# CYP11A1 Cholesterol side-chain cleavage enzyme, mitochondrial in Homo sapiens [P05108]

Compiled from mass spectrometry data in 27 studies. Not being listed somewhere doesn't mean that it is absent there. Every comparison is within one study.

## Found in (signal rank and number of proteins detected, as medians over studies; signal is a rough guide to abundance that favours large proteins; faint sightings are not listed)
granulosa cells; #14 of 4000 (4 studies, 4 to 25)
adrenal gland; #24 of 6300 (3 studies, 2 to 50)
adrenal medulla; #21 of 2400 (1 study)
chorionic villi; #95 of 1100 (2 studies, 60 to 130)
placenta; #150 of 1600 (3 studies, 82 to 280)
placental villi; #250 of 3200 (1 study)
placental villi (Homo sapiens with Zika virus); #280 of 3200 (1 study)
placenta barrier model; #420 of 7000 (1 study)
pheochromocytoma cells; #540 of 3600 (1 study)
testis; #560 of 3900 (2 studies, 110 to 1000)
decidua; #600 of 1900 (1 study)
HEL cells; #1400 of 5500 (1 study)
trophoblast stem cells; #1900 of 5200 (2 studies, 1800 to 2100)
HEL92.1.7 cells; #2100 of 5800 (1 study)
embryoid bodies; #3000 of 8900 (1 study)
ovarian tumor; #4700 of 8900 (1 study)
pancreatic neuroendocrine neoplasm; #4200 of 7000 (1 study)
foreskin fibroblasts; #5000 of 8800 (1 study)
embryonic stem cells; #5400 of 8900 (1 study)

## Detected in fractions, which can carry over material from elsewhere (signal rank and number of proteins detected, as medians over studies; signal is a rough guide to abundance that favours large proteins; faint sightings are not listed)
placenta, extracellular matrix; #150 of 1100 (1 study)

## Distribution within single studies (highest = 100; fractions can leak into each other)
embryoid bodies 100, foreskin fibroblasts 40, embryonic stem cells 32
HEL92.1.7 cells 100, SET-2 cells 17, KG-1a cells 16, RS4;11 cells 10

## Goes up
adrenal gland tissue from children | adrenocortical tumour vs normal adrenal tissue | 1.8× (n=32)
embryoid bodies differentiated from human HS980 embryonic stem cells vs human HS980 embryonic stem cells | embryoid body differentiation vs undifferentiated stem cells | 3.1× (n=3)
human KGN granulosa tumor cells | 50 µM forskolin (24 h) vs ethanol solvent control | quantified only in forskolin (n=3)

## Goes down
syncytiotrophoblasts differentiated in culture from human trophoblast stem cells | BAP1 overexpression vs control, after syncytiotrophoblast differentiation | 3.4× (n=3)